**Rattus norvegicus Small integral membrane protein 7 (Smim7)**

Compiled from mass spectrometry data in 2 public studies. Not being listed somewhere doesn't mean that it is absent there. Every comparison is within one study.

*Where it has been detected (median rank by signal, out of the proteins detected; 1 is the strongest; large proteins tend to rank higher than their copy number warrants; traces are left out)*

INS-1E cells  no. 6600 of 10000 (1 study)

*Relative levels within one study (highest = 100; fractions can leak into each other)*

fractions of INS-1E cells: membranes 100, whole 24, nucleus 4

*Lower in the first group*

3 days of differentiation vs undifferentiated myoblasts — membrane-enriched fraction of rat L6 myoblast cell line differentiated into myotubes — 1.5-fold (n=3)
7-day myotubes vs undifferentiated myoblasts — membrane-enriched fraction of rat L6 myoblast cell line differentiated into myotubes — 1.9-fold (n=3)

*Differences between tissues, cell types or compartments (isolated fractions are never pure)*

membrane fraction vs total lysate — Rattus norvegicus INS-1E cells — 3.4-fold higher (n=3)